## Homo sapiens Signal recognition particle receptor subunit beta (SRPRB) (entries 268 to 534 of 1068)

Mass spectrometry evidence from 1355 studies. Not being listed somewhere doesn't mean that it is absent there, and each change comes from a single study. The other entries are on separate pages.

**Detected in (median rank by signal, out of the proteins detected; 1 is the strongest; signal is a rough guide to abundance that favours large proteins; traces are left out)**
  OCI-AML2 cells; #1100 of 5200 (2 studies, 680 to 1500)
  OCI-AML5 cells; #1200 of 5900 (1 study)
  DKFZ-BT40 cells; #1100 of 5600 (1 study)
  SK-BR-3 cells; #1100 of 5600 (3 studies, 870 to 1200)
  GAMG cells; #1300 of 7000 (2 studies, 1000 to 1500)
  pancreatic tumor; #1100 of 5100 (4 studies, 830 to 1600)
  OPM-2 cells; #1400 of 8100 (1 study)
  H226 cells; #860 of 3100 (1 study)
  JHOC-5 cells; #1300 of 6900 (2 studies, 1000 to 1500)
  jejunal mucosa; #1200 of 6400 (1 study)
  C3A cells; #900 of 3400 (1 study)
  HEK293 Flp-In cells; #1400 of 8400 (1 study)
  Calu-3 cells (Homo sapiens with Severe acute respiratory syndrome coronavirus 2); #1300 of 7400 (4 studies, 730 to 1400)
  AML cells; #1200 of 5800 (4 studies, 530 to 1600)
  meibomian gland carcinoma cells; #940 of 3800 (1 study)
  OVCAR-8 cells; #1200 of 6000 (3 studies, 1100 to 1900)
  cervical squamous cell carcinoma cells; #1200 of 6300 (1 study)
  telencephalic organoids; #1200 of 5900 (1 study)
  pancreatic cancer cell lines; #910 of 3500 (1 study)
  keratinocytes; #990 of 4100 (6 studies, 680 to 2400)
  articular chondrocytes; #1300 of 7200 (1 study)
  1411H cells; #710 of 2100 (1 study)
  adrenal gland; #1200 of 6300 (3 studies, 940 to 2000)
  U1 cells (Homo sapiens with Human immunodeficiency virus 1); #1200 of 6400 (1 study)
  ovarian tumor; #1300 of 7300 (3 studies, 1000 to 1400)
  lymphoblastoid cells; #940 of 3600 (2 studies, 700 to 1200)
  neuroblastoma cells; #810 of 2700 (2 studies, 760 to 870)
  bone marrow stromal cells; #830 of 2800 (2 studies, 770 to 900)
  MCF7-TR cells; #880 of 3100 (1 study)
  mesenchymal stem cells; #1100 of 4800 (4 studies, 250 to 1800)
  fibroblasts (Homo sapiens with Murine respirovirus); #1300 of 7300 (1 study)
  NB1 cells; #1400 of 8300 (2 studies, 1100 to 1800)
  UT-7 cells; #1200 of 5900 (1 study)
  iPSC-derived midbrain dopaminergic neurons; #1300 of 6800 (2 studies, 1200 to 1400)
  bronchial epithelial cells; #960 of 3700 (3 studies, 850 to 2600)
  iPSC-derived astrocytes (Homo sapiens with JC polyomavirus); #1400 of 7600 (1 study)
  AGS cells; #1200 of 5300 (3 studies, 870 to 2000)
  monocyte-derived macrophages; #1000 of 4300 (9 studies, middle half 900 to 1300)
  LNCaP AI cells; #1300 of 6700 (1 study)
  SGBS preadipocytes; #820 of 2600 (1 study)
  pericytes (Homo sapiens with Human immunodeficiency virus 1 with Severe acute respiratory syndrome coronavirus 2); #1300 of 6500 (1 study)
  OMM2.5 cells; #930 of 3400 (1 study)
  EOL-1 cells; #1200 of 5900 (1 study)
  SET-2 cells; #1200 of 5900 (1 study)
  K562 cells; #1200 of 5900 (23 studies, middle half 940 to 1800)
  HEK293T cells (Homo sapiens with Human immunodeficiency virus 2); #460 of 820 (1 study)
  bone marrow; #1000 of 3800 (2 studies, 700 to 1300)
  craniopharyngioma; #970 of 3600 (1 study)
  HSC-6 cells; #920 of 3200 (1 study)
  RCC4 cells; #1300 of 6300 (1 study)
  HPAF-II cells; #840 of 2700 (3 studies, 720 to 1200)
  trophectoderm-like cells; #1500 of 8600 (1 study)
  NUGC cells; #770 of 2200 (1 study)
  SNU-387 cells; #1300 of 6300 (2 studies, 1200 to 1400)
  liver metastasis; #1400 of 7000 (1 study)
  U2OS cells; #1100 of 4800 (20 studies, middle half 850 to 1400)
  Patu-T cells; #860 of 2800 (1 study)
  A549 cells (Homo sapiens with Influenza A virus); #1400 of 7100 (4 studies, 1100 to 1700)
  breast; #1300 of 5900 (3 studies, 1100 to 1400)
  pericytes (Homo sapiens with Severe acute respiratory syndrome coronavirus 2); #1300 of 6500 (1 study)
  UM-UC-3 cells; #1100 of 4100 (2 studies, 740 to 1400)
  TT cells; #1500 of 8100 (1 study)
  skin organoid epidermis; #1400 of 7100 (1 study)
  glioblastoma cells; #1300 of 6400 (5 studies, 410 to 2100)
  podocytes; #860 of 2700 (2 studies, 830 to 880)
  lung tumor; #1100 of 4700 (5 studies, 870 to 2300)
  HFFF-TERT fibroblasts (Homo sapiens with Vaccinia virus); #1400 of 6900 (2 studies, 1300 to 1500)
  Ewing sarcoma xenograft tumors (Homo sapiens with Mus musculus); #1200 of 5600 (1 study)
  iPSC-derived cardiac cells; #1400 of 6800 (1 study)
  NCI-H292 cells; #750 of 2000 (1 study)
  HCT116 cells; #1200 of 5300 (33 studies, middle half 1000 to 1500)
  induced pluripotent stem cells; #1400 of 7200 (19 studies, middle half 1100 to 1800)
  NCI-H2030 cells; #1300 of 5600 (2 studies, 950 to 1600)
  HFFF-TERT fibroblasts; #1400 of 6900 (2 studies, 1300 to 1500)
  enteroids; #1300 of 6300 (1 study)
  OCI-AML3 cells; #1100 of 4300 (3 studies, 580 to 1400)
  A549 cells; #1300 of 6200 (30 studies, middle half 1100 to 1600)
  vertebra bone marrow; #1200 of 5400 (1 study)
  giant cell tumor of bone cells; #1400 of 7000 (1 study)
  gingival fibroblasts (Homo sapiens with Human alphaherpesvirus 1); #1200 of 5200 (1 study)
  THP-1 cells (Homo sapiens with Mycobacterium marinum); #930 of 3100 (1 study)
  cerebral organoids; #1400 of 6800 (5 studies, 750 to 2700)
  MM.1S cells; #1300 of 5600 (8 studies, middle half 1200 to 1500)
  OVSAHO cells; #1200 of 5000 (1 study)
  colorectal cancer organoids; #1300 of 6300 (2 studies, 1000 to 1700)
  1321N1 cells; #1800 of 11000 (1 study)
  iPSC-derived astrocytes; #1400 of 6800 (4 studies, 610 to 1800)
  HK-2 cells; #1200 of 4600 (2 studies, 930 to 1400)
  T cells; #1100 of 4000 (7 studies, 550 to 1600)
  esophagus; #900 of 2800 (6 studies, 350 to 1800)
  iPSC-derived cardiomyocytes; #1300 of 6000 (7 studies, 1100 to 2900)
  LX-2 cells; #1500 of 7300 (2 studies, 1300 to 1600)
  C-28/I2 cells; #1100 of 3800 (1 study)
  KBM-7 cells; #1500 of 7500 (1 study)
  U937 cells; #1300 of 5400 (6 studies, 680 to 1600)
  Huh7 xenograft tumor (Homo sapiens with Mus musculus); #1200 of 4400 (1 study)
  BPH1 cells; #690 of 1600 (1 study)
  Jurkat cells; #1400 of 6200 (17 studies, middle half 810 to 1800)
  HFFF-TERT fibroblasts (Homo sapiens with Human betaherpesvirus 5); #1500 of 7000 (2 studies, 1400 to 1500)
  WM239A cells; #1500 of 7200 (1 study)
  gastric tumor tissue; #680 of 1500 (1 study)
  synovial fibroblasts; #1100 of 4100 (2 studies)
  MCF7 cells; #1100 of 4200 (33 studies, middle half 880 to 1400)
  MDA-MB-435 cells; #790 of 2000 (1 study)
  HFFF2 cells; #1500 of 6700 (1 study)
  monocytes (Homo sapiens with Zika virus); #950 of 2800 (1 study)
  cancer cell lines; #1500 of 6900 (2 studies, 500 to 2500)
  LN-18 cells; #850 of 2300 (1 study)
  olfactory mucosa; #1000 of 3300 (1 study)
  HFE cells; #740 of 1700 (1 study)
  dermal lymphatic endothelial cells; #1200 of 4600 (1 study)
  MNT-1 cells; #1400 of 5800 (2 studies, 1300 to 1500)
  patient-derived glioblastoma cells; #1200 of 4100 (1 study)
  MRC-5 cells; #1100 of 3500 (3 studies, 620 to 1300)
  T2 cells; #1200 of 4700 (1 study)
  umbilical vein endothelial cells; #1200 of 4100 (6 studies, 880 to 1400)
  head and neck squamous cell carcinoma tumor; #1800 of 9200 (1 study)
  SH-SY5Y cells; #1600 of 7100 (15 studies, middle half 1300 to 2300)
  organotypic epidermis; #1500 of 6700 (1 study)
  kidney tubular epithelial cells; #1800 of 9200 (1 study)
  AML blasts; #1400 of 5800 (2 studies, 1200 to 1600)
  Ramos cells; #1200 of 4500 (5 studies, 840 to 2300)
  myoblasts; #960 of 2700 (2 studies, 720 to 1200)
  TEX cells; #1500 of 6800 (1 study)
  MDA-MB-231 cells; #1300 of 4600 (34 studies, middle half 880 to 1800)
  low-grade serous ovarian carcinoma cell lines; #1400 of 5500 (1 study)
  OE33 cells; #1300 of 4600 (2 studies, 580 to 1900)
  NBL-S cells; #1200 of 3900 (1 study)
  SeAx cells; #1100 of 3500 (1 study)
  ARPE-19 cells; #1500 of 6600 (2 studies, 1300 to 1700)
  iPSC-derived midbrain progenitor cells; #1500 of 6700 (1 study)
  NIH:OVCAR-3 cells; #1300 of 4900 (1 study)
  NCM460 cells; #690 of 1300 (1 study)
  LM2 cells; #1600 of 7400 (1 study)
  aortic endothelial cells; #1500 of 6100 (2 studies, 1000 to 1900)
  ChiPS4 cells; #1200 of 3900 (1 study)
  colon mucosa; #1200 of 4200 (3 studies, 780 to 1800)
  OMM2.3 cells; #1100 of 3300 (1 study)
  SW1990 cells; #1600 of 7000 (1 study)
  adipocytes; #1200 of 3700 (2 studies, 630 to 1700)
  WM-266-4 cells; #940 of 2500 (1 study)
  iPSC-derived dopaminergic neurons; #1800 of 8800 (1 study)
  sperm; #1300 of 5000 (5 studies, 990 to 1800)
  neuroepithelial stem cells; #1100 of 3200 (1 study)
  BJ-5ta cells; #1500 of 6400 (1 study)
  monocytes; #1000 of 2900 (4 studies, 860 to 1300)
  colorectal tumor; #1200 of 4000 (5 studies, 1200 to 1700)
  cardiac fibroblasts; #1100 of 3200 (2 studies, 960 to 1200)
  SW1710 cells; #970 of 2500 (1 study)
  cytotrophoblast progenitor cells; #1000 of 2900 (1 study)
  pluripotent stem cells; #1500 of 5600 (1 study)
  OV81.2 cells; #1600 of 7200 (1 study)
  pelvis; #1400 of 5400 (1 study)
  cardiac microtissue; #1100 of 3300 (1 study)
  CD34+ hematopoietic stem/progenitor cells; #1600 of 7000 (1 study)
  myoblasts (Homo sapiens with Zika virus); #1100 of 3300 (1 study)
  OKF6/TERT1 cells; #1300 of 4100 (1 study)
  LUHMES cells; #1400 of 4700 (2 studies, 1000 to 1700)
  HPB-ALL cells; #1100 of 3200 (1 study)
  synovial membrane; #1600 of 7000 (1 study)
  A-498 cells; #1400 of 5300 (2 studies, 1300 to 1600)
  coronary artery endothelial cells; #1200 of 3900 (2 studies, 1200 to 1300)
  HD-MB03 cells; #1300 of 4300 (2 studies, 1100 to 1500)
  embryonic stem cells; #1700 of 7100 (6 studies, 950 to 2500)
  SCC13 cells; #1300 of 4400 (1 study)
  HEK293T cells (Homo sapiens with Human immunodeficiency virus 1); #590 of 890 (1 study)
  HBEC3-KT cells; #1400 of 4600 (1 study)
  NB4 cells; #1400 of 4900 (2 studies, 1000 to 1700)
  T-ALL cells; #1400 of 4800 (2 studies)
  iPSC-derived microglia; #1600 of 6500 (3 studies, 1500 to 1800)
  cardiac endothelial cells; #1800 of 8400 (1 study)
  A2780 cells; #1600 of 6300 (2 studies, 1400 to 1800)
  RMG-1 cells; #1000 of 2500 (1 study)
  KGN cells; #1300 of 4100 (3 studies, 1200 to 1300)
  BT-20 cells; #1600 of 6000 (2 studies, 1500 to 1600)
  HPAC cells; #1300 of 4300 (2 studies, 1300 to 1400)
  MEG-01 cells; #1700 of 7300 (2 studies, 1400 to 2000)
  endothelial cells; #1300 of 4300 (1 study)
  peripheral blood mononuclear cells; #1600 of 6100 (4 studies, 1200 to 2200)
  liver endothelial cells; #1900 of 8400 (1 study)
  macrophages; #1200 of 3600 (2 studies, 1000 to 1500)
  MUTZ-3 cells; #1300 of 4200 (1 study)
  brain endothelial cells; #1900 of 8500 (1 study)
  SK-N-SH cells (Homo sapiens with Severe acute respiratory syndrome coronavirus 2); #1400 of 4600 (1 study)
  ES-2 cells; #1400 of 4800 (1 study)
  N/TERT keratinocytes; #1400 of 4700 (1 study)
  imBMEP-A cells; #1200 of 3500 (1 study)
  Capan-2 cells; #1300 of 3700 (2 studies, 1100 to 1400)
  SW620 cells; #1500 of 5000 (6 studies, 740 to 2400)
  NALM-6 cells; #1900 of 8100 (1 study)
  SUP-T1 cells; #1100 of 2700 (2 studies, 740 to 1400)
  H460 cells; #1400 of 4800 (2 studies, 760 to 2100)
  honeycomb cyst airway; #1200 of 3500 (1 study)
  Huh-7 Lunet cells; #1100 of 2700 (1 study)
  iPSC-derived macrophages; #1400 of 4500 (4 studies)
  skull; #1400 of 4200 (2 studies, 1100 to 1700)
  fibroblasts (Homo sapiens with Human betaherpesvirus 5); #1700 of 6900 (1 study)
  U251 cells; #1500 of 5400 (3 studies, 1200 to 1600)
  testis; #1600 of 5700 (1 study)
  NCH82 cells; #1100 of 2600 (1 study)
  HEL cells; #1600 of 5500 (1 study)
  nasal mucosa; #1300 of 4000 (1 study)
  PEER cells; #1200 of 3400 (1 study)
  SK-HEP-1 cells; #1300 of 3600 (1 study)
  vertebra; #1600 of 5700 (1 study)
  lung; #1400 of 4000 (8 studies, middle half 1100 to 1600)
  HMEC-1 cells; #1200 of 3300 (1 study)
  VCaP cells; #1700 of 6300 (2 studies, 1300 to 2100)
  CaOV3 cells; #1500 of 5000 (1 study)
  MelJuSo cells; #1500 of 5000 (2 studies, 540 to 2500)
  sputum; #1100 of 2600 (1 study)
  pleura; #1600 of 5500 (1 study)
  blood outgrowth endothelial cells; #2000 of 8300 (1 study)
  HSB-2 cells; #1200 of 3300 (1 study)
  kidney endothelial cells; #2000 of 8500 (1 study)
  epithelial cells; #1200 of 2900 (1 study)
  skin mast cells; #1200 of 2900 (1 study)
  H1688 cells; #1000 of 2200 (1 study)
  SK-N-SH cells (Homo sapiens with West Nile virus); #1200 of 3200 (1 study)
  MOLT-16 cells; #1300 of 3400 (1 study)
  NCI-H838 cells; #1200 of 3100 (1 study)
  HepaRG cells; #1000 of 2200 (3 studies, 740 to 1200)
  C1R cells; #1000 of 2200 (1 study)
  HGEK-16 gingival keratinocytes (Homo sapiens with Aggregatibacter aphrophilus); #1300 of 3300 (1 study)
  iPSC-derived cardioids; #1500 of 4600 (1 study)
  HCC1937 cells; #1400 of 4100 (1 study)
  SNU-423 cells; #1800 of 6600 (1 study)
  induced neurons; #1700 of 5900 (5 studies, 1400 to 2000)
  lung endothelial cells; #2000 of 8500 (1 study)
  MO3.13 cells; #900 of 1700 (3 studies, 740 to 1200)
  AC16 cells (Homo sapiens with Severe acute respiratory syndrome coronavirus 2); #1400 of 4400 (1 study)
  oral squamous cell carcinoma tissue; #900 of 1700 (1 study)
  activated CD4+ T cells; #1300 of 3400 (1 study)
  dentate gyrus; #1500 of 4900 (1 study)
  left ventricle myocardium; #1100 of 2700 (1 study)
  thoracic aorta; #1800 of 6800 (1 study)
  intrahepatic cholangiocarcinoma cell lines; #1100 of 2700 (1 study)
  skin tumor; #1800 of 6500 (1 study)
  ovarian clear cell carcinoma cells; #1700 of 6100 (1 study)
  blood neutrophils; #1400 of 3900 (6 studies, 1200 to 1800)
  prostate cancer organoids; #1900 of 7100 (1 study)
  RS4;11 cells; #1700 of 5800 (1 study)
  BJ fibroblasts; #1100 of 2500 (1 study)
  bone marrow mesenchymal progenitor cells; #1300 of 3500 (1 study)
  fibroblasts (Homo sapiens with human cytomegalovirus); #1800 of 6600 (1 study)
  intermediate monocytes; #1400 of 4100 (1 study)
  NT2-D1 cells; #1600 of 4800 (1 study)
  Expi293F cells; #1300 of 3400 (1 study)
  kidney tubulointerstitium; #1900 of 6800 (1 study)
  92-1 cells; #1200 of 2900 (1 study)
  RC-K8 cells; #2000 of 7800 (1 study)
  endothelial colony forming cells; #2100 of 8300 (1 study)
  DU145 cells; #1800 of 6200 (2 studies, 1500 to 2000)
  hTERT RPE-1 cells; #1900 of 7100 (3 studies, 800 to 1900)
  distal colon; #900 of 1600 (1 study)
  ReN-derived astrocytes; #1100 of 2300 (1 study)
  OCI-Ly1 cells; #2000 of 7900 (1 study)
  A549 cells (Homo sapiens with Severe acute respiratory syndrome coronavirus 2); #1400 of 4100 (4 studies, 1200 to 2100)
  NLF cells; #1400 of 3600 (1 study)
  adipose tissue mast cells; #1200 of 3000 (1 study)
  ECRF24 cells; #1300 of 3300 (1 study)
  iPSC-derived neuronal cells; #2000 of 7600 (1 study)
  trophoblast stem cells; #1700 of 5200 (2 studies, 1500 to 1800)
  breast tumor; #1500 of 4100 (7 studies, 1000 to 1900)
  EA.hy926 cells; #2000 of 7900 (2 studies, 2000 to 2100)
  naive pluripotent stem cells; #1500 of 4300 (1 study)
  KM12C cells; #1900 of 6800 (1 study)